Title: PF3D7_0515700 (Glideosome-associated protein 40, putative) in Plasmodium falciparum

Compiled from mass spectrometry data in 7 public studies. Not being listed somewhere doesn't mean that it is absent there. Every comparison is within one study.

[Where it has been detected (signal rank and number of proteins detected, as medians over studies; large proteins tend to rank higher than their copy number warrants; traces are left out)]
* stage V gametocytes; rank 78 of 2300 (1 study)
* gametocytes; rank 260 of 4300 (1 study)
* cultured cells (Plasmodium falciparum with Homo sapiens); rank 210 of 2500 (1 study)
* cultured cells; rank 460 of 3800 (2 studies, 350 to 560)
* asexual blood stage (Plasmodium falciparum with Homo sapiens); rank 1800 of 5900 (1 study)

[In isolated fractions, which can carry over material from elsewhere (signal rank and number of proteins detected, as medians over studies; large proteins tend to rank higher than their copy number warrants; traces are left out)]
* gametocytes, 25-35% sucrose fraction; rank 150 of 1600 (1 study)
* gametocytes, 35-45% sucrose fraction; rank 270 of 1700 (1 study)
* gametocytes, 45-60% sucrose fraction; rank 430 of 1700 (1 study)

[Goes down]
* Plasmodium falciparum gametocytes in cultured human red blood cells; GD1 knockout vs wild type, day 3: 1.5x (n=5)
* Plasmodium falciparum gametocytes in cultured human red blood cells; GD1 knockout vs wild type, day 5: 1.6x (n=5)

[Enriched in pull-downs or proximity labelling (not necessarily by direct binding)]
* probe pull-downs from saponin-freed Plasmodium falciparum 3D7 blood-stage parasites; probe 1591 pull-down vs DMSO control: quantified only in probe 1591 (n=3)